## SP_2239 serine protease, Streptococcus pneumoniae

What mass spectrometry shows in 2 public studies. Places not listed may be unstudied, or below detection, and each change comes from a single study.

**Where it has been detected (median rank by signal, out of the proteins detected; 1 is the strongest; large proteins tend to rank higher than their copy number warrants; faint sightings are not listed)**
cultured cells; #300 of 1100 (2 studies, 240 to 350)

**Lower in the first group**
in vivo-mimicking metal medium (IVM-CDM) vs standard CDM — Streptococcus pneumoniae strain BHN100 cultured to exponential phase — 1.9× (n=3)
in vivo-mimicking metal medium (IVM-CDM) vs standard CDM — Streptococcus pneumoniae strain BHN418 cultured to exponential phase — 2.4× (n=3)